Title: Shb, SH2 domain containing adaptor protein B in Rattus norvegicus [D3ZN31]

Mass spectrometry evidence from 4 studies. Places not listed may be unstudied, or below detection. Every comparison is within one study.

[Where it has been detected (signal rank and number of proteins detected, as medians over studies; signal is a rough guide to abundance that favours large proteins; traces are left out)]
heart  no. 4000 of 6700 (1 study)

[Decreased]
7-day myotubes vs undifferentiated myoblasts [membrane-enriched fraction of rat L6 myoblast cell line differentiated into myotubes]: 1.4× (n=3)
Tbx18 transduction vs GFP transduction [neonatal rat ventricular myocytes in culture]: 1.4× (n=5)

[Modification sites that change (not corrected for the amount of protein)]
S302 phosphorylation (D3ZN31): DNP vs untreated [differentiated rat L6 myotubes]: 2.7× lower (n=4)